# Mus musculus Il1rap Interleukin-1 receptor accessory protein

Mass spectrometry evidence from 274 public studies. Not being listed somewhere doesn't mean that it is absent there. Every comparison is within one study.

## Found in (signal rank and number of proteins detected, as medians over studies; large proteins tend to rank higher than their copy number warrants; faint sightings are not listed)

- afferent mesenteric lymph | no. 55 of 330 (1 study)
- efferent mesenteric lymph | no. 58 of 350 (1 study)
- ascites | no. 130 of 1500 (2 studies, 85 to 180)
- synovial fluid | no. 160 of 2000 (1 study)
- blood plasma | no. 85 of 440 (19 studies, middle half 73 to 98)
- blood serum | no. 91 of 350 (7 studies, 24 to 120)
- urine | no. 200 of 1300 (2 studies, 100 to 300)
- mini-oocytes | no. 430 of 6000 (1 study)
- bronchoalveolar lavage fluid | no. 180 of 1100 (3 studies, 160 to 450)
- cerebrospinal fluid | no. 180 of 900 (8 studies, middle half 150 to 190)
- peritoneal fluid | no. 89 of 160 (1 study)
- blood plasma (Mus musculus with Candida albicans) | no. 200 of 450 (1 study)
- bone marrow stromal cells | no. 320 of 800 (1 study)
- brain interstitial fluid | no. 280 of 510 (1 study)
- subcutaneous white adipose tissue | no. 1000 of 6100 (3 studies, 760 to 1400)
- subcutaneous adipose tissue | no. 1100 of 6200 (2 studies, 460 to 1800)
- visceral adipose tissue | no. 1200 of 6300 (2 studies, 580 to 1800)
- tendon | no. 900 of 3600 (1 study)
- adipose tissue | no. 1200 of 6500 (1 study)
- saliva | no. 820 of 2700 (1 study)
- gonadal adipose tissue | no. 1400 of 6400 (1 study)
- calvaria | no. 1200 of 4600 (1 study)
- blood myeloid cells | no. 1400 of 6000 (1 study)
- epididymal white adipose tissue | no. 1400 of 5500 (4 studies, 640 to 2000)
- cecal contents (microbial community with Mus musculus) | no. 810 of 1800 (1 study)
- sciatic nerve | no. 1900 of 6400 (5 studies, 1400 to 2200)
- diaphragm | no. 1900 of 6100 (1 study)
- tenocytes | no. 1900 of 6200 (1 study)
- frontal cortex | no. 1600 of 4200 (1 study)
- skeletal muscle | no. 1500 of 3700 (6 studies, 970 to 4300)
- brain endothelial cells | no. 2100 of 7200 (1 study)
- right atrium | no. 1900 of 5500 (1 study)
- dorsal root ganglion | no. 2300 of 7900 (3 studies, 1700 to 4000)
- lung | no. 2200 of 6600 (10 studies, middle half 1800 to 2700)
- thalamus | no. 2500 of 8800 (1 study)
- left atrium | no. 2000 of 5500 (1 study)
- MII oocytes | no. 2000 of 5200 (2 studies, 1300 to 2700)
- full-grown oocytes | no. 1800 of 4200 (1 study)
- ML-1 cells | no. 2400 of 7000 (1 study)
- mammary xenograft tumor (Homo sapiens with Mus musculus) | no. 2600 of 8100 (1 study)
- fetal liver HSPCs | no. 1800 of 3800 (1 study)
- muscle-tendon junction | no. 1700 of 3400 (1 study)
- B16-F10 cells | no. 2600 of 7400 (1 study)
- bone marrow | no. 2700 of 7600 (2 studies)
- paw skin | no. 2600 of 6900 (2 studies, 2600 to 2700)
- pericytes | no. 2400 of 5000 (1 study)
- late 1-cell embryo | no. 2400 of 5200 (2 studies, 1800 to 3100)
- neuroblastoma tumor | no. 3100 of 8200 (2 studies, 1500 to 4700)
- cortical astrocytes | no. 2800 of 6500 (1 study)
- heart | no. 2300 of 4400 (17 studies, middle half 1900 to 3000)
- gastrocnemius muscle | no. 2300 of 4100 (3 studies, 850 to 2900)
- soleus muscle | no. 2500 of 4900 (4 studies, 800 to 3300)
- blood basophils | no. 2200 of 3700 (1 study)
- brown adipose tissue | no. 2700 of 5600 (4 studies, 1400 to 3600)
- cortex | no. 2900 of 6700 (1 study)
- bone marrow neutrophils | no. 2300 of 4100 (2 studies, 2100 to 2500)
- right ventricle | no. 2600 of 5000 (2 studies, 2500 to 2700)
- corpus callosum | no. 2600 of 5100 (2 studies, 1900 to 3400)
- liver | no. 2800 of 5700 (43 studies, middle half 2300 to 3500)
- left ventricle | no. 2600 of 4900 (3 studies, 2000 to 3200)
- podocytes | no. 3300 of 7400 (1 study)
- femur | no. 2300 of 3700 (2 studies, 510 to 4100)
- fibroblasts | no. 3400 of 7900 (1 study)
- heart left ventricle | no. 2700 of 5000 (3 studies, 1900 to 3200)
- lung neutrophils | no. 2500 of 4200 (1 study)
- lung fibroblasts | no. 3200 of 7100 (1 study)
- retina | no. 3400 of 7700 (1 study)
- late 2-cell embryo | no. 2900 of 5200 (2 studies, 2400 to 3300)
- dentate gyrus | no. 2700 of 4700 (1 study)
- hippocampus | no. 3100 of 6000 (11 studies, middle half 2800 to 4100)
- cortico-hippocampal neurons | no. 2500 of 3800 (1 study)
- prefrontal cortex | no. 3200 of 6200 (3 studies, 2500 to 3900)
- spleen | no. 3800 of 8600 (3 studies, 3300 to 4700)
- splenic red pulp macrophages | no. 3300 of 6400 (1 study)
- pelvis | no. 3300 of 6100 (1 study)
- cultured hippocampal neurons | no. 2800 of 4400 (1 study)
- quadriceps muscle | no. 2900 of 4700 (2 studies, 2800 to 3000)
- glomerulus | no. 3400 of 6200 (2 studies, 1800 to 5000)
- embryonic fibroblasts | no. 3700 of 7300 (8 studies, middle half 2900 to 4000)
- astrocytes | no. 3200 of 5500 (1 study)
- ovary | no. 3600 of 6900 (2 studies, 3500 to 3700)
- pancreas | no. 3900 of 7900 (1 study)
- small intestine | no. 3600 of 6900 (1 study)
- brain | no. 3600 of 6900 (14 studies, middle half 3200 to 3800)
- NIH-3T3 cells | no. 3500 of 6200 (4 studies, 2500 to 4000)
- skin | no. 3300 of 5500 (2 studies, 1800 to 4800)
- kidney glomerulus | no. 4200 of 8800 (1 study)
- striatum | no. 3800 of 7200 (4 studies, 3600 to 4300)
- bone marrow-derived macrophages | no. 4000 of 7800 (3 studies, 3600 to 4200)
- cerebral cortex | no. 3800 of 6800 (5 studies, 3500 to 4700)
- hypothalamus | no. 3900 of 7100 (2 studies, 3900 to 4000)
- cultured microglia | no. 3900 of 7000 (1 study)
- CD4+ T cells | no. 4000 of 7100 (1 study)
- cerebellum | no. 3800 of 6200 (2 studies, 3300 to 4300)
- kidney | no. 4100 of 7300 (6 studies, 2100 to 5400)
- colon | no. 4500 of 8800 (3 studies, 4200 to 5100)
- jejunum | no. 4300 of 7600 (2 studies, 3600 to 4900)
- spinal cord stem cell cultures | no. 4300 of 7700 (1 study)
- forearm bone | no. 3900 of 6400 (1 study)
- large intestine | no. 4200 of 7300 (1 study)
- skin fibroblasts | no. 3600 of 5400 (1 study)
- thoracic aorta | no. 4400 of 7900 (1 study)
- cardiomyocytes | no. 3700 of 5500 (1 study)
- glomeruli | no. 5000 of 9700 (1 study)
- hepatocytes | no. 4300 of 7100 (2 studies, 4100 to 4500)
- primary neurons | no. 5100 of 9200 (1 study)
- B cells | no. 4600 of 7500 (1 study)
- forebrain | no. 4800 of 7600 (1 study)
- liver sinusoidal endothelial cells | no. 4500 of 6500 (1 study)
- stomach | no. 5000 of 7700 (3 studies, 4000 to 5500)
- IMG microglial cells | no. 5200 of 8300 (1 study)
- CD8+ T cells | no. 5400 of 7700 (1 study)
- testis | no. 5700 of 8400 (3 studies, 2900 to 5800)
- spinal cord macrophages | no. 5700 of 8400 (1 study)

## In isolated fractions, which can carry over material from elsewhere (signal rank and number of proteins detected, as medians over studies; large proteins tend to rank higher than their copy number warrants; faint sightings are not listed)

- M1 myeloid leukemia cells, cell surface | no. 50 of 800 (1 study)
- blood serum, depleted of abundant proteins | no. 70 of 780 (3 studies, 63 to 710)
- blood serum, HDL | no. 79 of 610 (1 study)
- blood serum, glycoprotein enrichment | no. 81 of 600 (1 study)
- blood serum, VLDL | no. 210 of 960 (1 study)
- E0771 LM2 cells, plasma membrane | no. 430 of 3300 (1 study)
- primary hepatocytes, culture medium | no. 410 of 2900 (1 study)
- B16-F1R2 cells, extracellular vesicles | no. 360 of 1500 (1 study)
- B16-F10 cells, extracellular vesicles | no. 380 of 1400 (2 studies, 340 to 410)
- dermal microvascular endothelial cells, extracellular vesicles | no. 850 of 3300 (1 study)
- brain and spinal cord, myelin | no. 990 of 4400 (1 study)
- T-cell blasts, T-cell immunological synaptosomes | no. 910 of 3300 (1 study)

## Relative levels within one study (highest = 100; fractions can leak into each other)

- brain 100, kidney 41, liver 40
- subcutaneous white adipose tissue 100, gonadal adipose tissue 61, liver 45, skeletal muscle 43, down to large intestine 14
- sciatic nerve 100, paw skin 63, dorsal spinal cord 59, dorsal root ganglion 30
- fractions of 4T1 cells: small extracellular vesicles 100, motile vesicles 60, blebbisomes 38, 2800 g pellet 25, down to large extracellular vesicles 22

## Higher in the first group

- conditioned medium of lethally irradiated mouse 3T3-J2 fibroblast feeder cells; low-quality vs standard-quality feeder layer, medium at 16 h: 1.7x (n=3)
- primary B cells from mouse lymph nodes, activated in culture; LPS + IL-4 stimulation vs naive: 2.9x (n=3)
- primary B cells from mouse lymph nodes; activated vs naive: 2.4x (n=3)
- B cells purified from lymph nodes of adult C57BL/6 mice; anti-CD40 (40 h) vs naive: 2.9x (n=3)
- B cells purified from lymph nodes of adult C57BL/6 mice; anti-IgM (40 h) vs naive: 1.9x (n=3)
- brain of C57BL/6J mice; 4 weeks vs 1 week of age: 3x (n=9)
- mouse embryonic fibroblasts and early iPSC colonies during reprogramming with Yamanaka factors; CYLD-deficient vs wild-type, day 3 of reprogramming: 1.6x (n=3)
- immortalized adult-derived mouse microglial (IMG) cells; interleukin-4 (24 h) vs untreated, in Kdm5b knockout cells: 1.7x (n=3)
- inguinal white adipose tissue of adult male C57BL/6J mice; high-fat diet-induced obesity vs chow-fed control: 2.1x (n=5)
- lung of adult C57BL/6J mice; bleomycin (21 days) vs PBS, in wild type: 1.5x (n=3)
- matrix vesicles isolated from extracellular matrix of MC3T3-E1 mouse osteoblast cultures; day 21 vs day 7 of osteogenic differentiation: 1.4x (n=3)
- mouse embryonic fibroblast (MEF) cells; osmotic stress (sucrose 450 mosm/L, 24 h) vs control medium, both Bpgm knockdown: 4.2x (n=5)
- oocyte-like cells (mini-oocytes) induced in culture from mouse embryonic stem cells vs fully grown oocytes collected from ovaries of mice; 4F mini-oocytes (day 21) vs in vivo fully grown oocytes: 8.4x (n=3)
- oocyte-like cells (mini-oocytes) induced in culture from mouse embryonic stem cells vs fully grown oocytes collected from ovaries of mice; 8F mini-oocytes (day 21) vs in vivo fully grown oocytes: 7x (n=3)
- oocytes isolated from mouse ovaries; postnatal day 5 vs day 2: 3.3x (n=6)
- pancreas of mice; cerulein-induced acute pancreatitis vs sham: 2.1x (n=6)
- tears of adult male mice; corneal abrasion (18 h) vs basal, in Pax6+/- mutant mice: 4.9x (n=5)
- tear fluid of C57BL/6 mice; female vs male, in young mice: 2.4x (n=9)
- tear fluid of C57BL/6 mice; female vs male, in aged mice: 2.1x (n=9)

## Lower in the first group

- mouse oocytes and preimplantation embryos; 8-cell embryo vs 4-cell embryo: 2.5x (n=3)
- secreted proteins in concentrated culture supernatant of mouse 9091 pancreatic cancer cells; trametinib plus nintedanib (3 days) vs untreated: 4.4x (n=3)
- secreted proteins in concentrated culture supernatant of mouse 9091 pancreatic cancer cells; trametinib plus nintedanib (7 days) vs untreated: 4.6x (n=3)
- splenic CD23+ B cells from mice, purified and stimulated in vitro; TLR9 ligand added vs none, in Rock1 knockout B cells stimulated with anti-IgM and anti-CD40: 1.3x (n=4)
- blood plasma of C57BL/6J wild-type mice; Candida albicans infection vs naive, in wild-type mice: 2.5x (n=6)
- blood plasma of 8-week-old C57BL/6J wild-type mice; yeast infection (72 h) vs naive, in wild-type mice: 2.5x (n=6)
- blood plasma of C57BL/6 (Black) mice; 5 days after Trypanosoma brucei brucei infection vs before infection, in control Black mice: 3.2x (n=4)
- blood plasma of haptoglobin-knockout mice; 5 days after Trypanosoma brucei brucei infection vs before infection, in haptoglobin-knockout mice: 2.3x (n=4)
- blood plasma of C57BL/6 (Black) mice; 12 days after Trypanosoma brucei brucei infection vs before infection, in control Black mice: 2.9x (n=3)
- blood plasma of haptoglobin-knockout mice; 12 days after Trypanosoma brucei brucei infection vs before infection, in haptoglobin-knockout mice: 2.2x (n=3)
- serum of adult male DBA/2 mice; malaria-associated ARDS at 7 days post-infection vs uninfected control: 4.2x (n=4)
- serum of adult male DBA/2 mice; malaria-associated ARDS at 9 days post-infection vs uninfected control: 3.1x (n=4)
- DTT/ACN-treated serum of adult male DBA/2 mice; malaria-associated ARDS at 9 days post-infection vs uninfected control: 10x (n=4)
- TCA/acetone-precipitated serum of adult male DBA/2 mice; malaria-associated ARDS at 7 days post-infection vs uninfected control: 3.2x (n=4)
- TCA/acetone-precipitated serum of adult male DBA/2 mice; malaria-associated ARDS at 9 days post-infection vs uninfected control: 3.6x (n=4)
- bronchoalveolar lavage fluid of mice; LPS (48 h) vs unchallenged, wild type mice: 1.5x
- mouse embryonic fibroblasts and early iPSC colonies during reprogramming with Yamanaka factors; day 3 vs day 0 of reprogramming, wild-type: 2.3x (n=3)
- livers of adult female mice after 24 h fasting; hepatocyte Tsc1 knockout with RagA GTP vs wild type: 2.4x (n=4)
- liver of mice; liver-specific Lonp1 knockout vs wild type: 3.2x (n=3)
- lung of adult C57BL/6J mice; Adh5 knockout vs wild type, both bleomycin-treated: 1.3x (n=3)
- quiescent primary lung fibroblasts from mice, grown to confluence in culture; 450 mOsm/l medium vs 350 mOsm/l control, both at 37 °C: 1.3x (n=2)
- cultured primary mouse mast cells; IL-4 and IL-33 vs untreated: 2.5x (n=4)
- cultured primary mouse mast cells; IgE, IL-4 and IL-33 vs untreated: 2.3x (n=4)
- oocytes isolated from mouse ovaries; postnatal day 15 vs day 10: 1.6x (n=6)
- primary hepatocytes isolated from liver of adult male C57BL/6NTac mice and 2D-cultured vs liver of adult male C57BL/6NTac mice; 24 h 2D culture of primary hepatocytes vs whole liver: 3.8x (n=8)

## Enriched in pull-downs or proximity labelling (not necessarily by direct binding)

- streptavidin pull-downs of biotin-tagged proteins from OT-1 CD8+ T cells on DNA tension probe surfaces presenting pMHC N4; lock-HRP conjugate vs unlinked lock and HRP mixture, on pMHC N4 probes: 4.9x (n=3)
- biotin-labeled proteins enriched from mouse cerebellum after in vivo photo-proximity labeling with GRID2 nanobody Nb381-DBF and labeling reagent 2; light irradiation (100 mA) vs no light: quantified only in light 100 mA (n=2)
- biotin-labeled proteins enriched from mouse cerebellum after in vivo photo-proximity labeling with GRID2 nanobody Nb381-DBF and labeling reagent 3 (Hyd-PEG4-dBt); light irradiation (100 mA) vs no light: 5.5x (n=2)
- biotin-labeled proteins enriched from mouse cerebellum after in vivo photo-proximity labeling with GRID2 nanobody Nb381-DBF and labeling reagent 3 (Hyd-PEG4-dBt); light irradiation (50 mA) vs no light: 4.3x (n=2)
- biotinylated proteins captured from hippocampal CA1 pyramidal neurons of mice; PSD95 intrabody-TurboID vs control TurboID, wild-type mice, 1 month: 3.1x (n=4)
- biotinylated proteins captured from hippocampal CA1 pyramidal neurons of mice; PSD95 intrabody-TurboID vs control TurboID, AppNL-G-F mice, 1 month: 2.9x (n=4)
- biotinylated proteins captured from hippocampal CA1 pyramidal neurons of mice; PSD95 intrabody-TurboID vs control TurboID, wild-type mice, 6 months: 3.1x (n=4)
- biotinylated proteins captured from hippocampal CA1 pyramidal neurons of mice; PSD95 intrabody-TurboID vs control TurboID, AppNL-G-F mice, 6 months: 2.4x (n=4); this study has 3 more such comparisons
- streptavidin pull-downs of TurboID-biotinylated proteins from mouse N2a neuroblastoma cells stably expressing TurboID, labelled with 50 µM biotin for 30 min; BIN1 isoform 1-TurboID vs cytosolic TurboID proximity labeling: 2x (n=3)

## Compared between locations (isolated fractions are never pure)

- extracellular vesicles from mouse 4T1 breast cancer cells; MoVes vs large EVs: 2.4x higher (n=3)
- Mus musculus; dorsal spinal cord vs dorsal root ganglia: 2x higher (n=6)
- Mus musculus; kidney vs brain: 2.5x lower (n=2)
- Mus musculus; liver vs brain: 2.5x lower (n=2)
- heart tissue of mice; right atrium vs right ventricle: 2.2x higher (n=3)
- Mus musculus T-cell blasts; TIS vs parental cell lysate: 33x higher (n=3)
- Mus musculus T-cell blasts; exosomes vs parental cell lysate: 15x higher (n=3)
- Mus musculus T-cell blasts; TIS vs parental cell lysate: 18x higher (n=3)
- Mus musculus T-cell blasts; exosomes vs parental cell lysate: 7.6x higher (n=3)
- soleus muscle of mice, dissected into parts; tendon vs muscle-tendon junction: 3.7x higher (n=4)

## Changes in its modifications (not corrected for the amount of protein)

- S566 phosphorylation (Q61730): ULK1/ULK2 double knockout mouse embryonic fibroblasts; HBSS starvation (1 h) vs fed DMEM, in ULK1-re-expressing cells: 2.1x lower (n=5)
- S566 phosphorylation (Q61730): hippocampus of adult male C57BL/6N mice; pilocarpine-induced status epilepticus vs mock treatment, both 24 h after, diazepam given to both: 1.5x higher (n=4)